Title: SPAC806.02c – Probable cytosolic Fe-S cluster assembly factor SPAC806.02c in Schizosaccharomyces pombe

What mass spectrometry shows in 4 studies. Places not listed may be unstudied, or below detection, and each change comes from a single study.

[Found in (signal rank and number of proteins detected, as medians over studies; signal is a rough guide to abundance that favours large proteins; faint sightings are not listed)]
- cultured cells [no. 1400 of 2400 (3 studies, 1100 to 2100)]

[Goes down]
- Schizosaccharomyces pombe whole-cell lysates; phosphate-free medium for 12 h vs before starvation: 1.4×
- Schizosaccharomyces pombe whole-cell lysates; phosphate-free medium for 24 h vs before starvation: 1.6×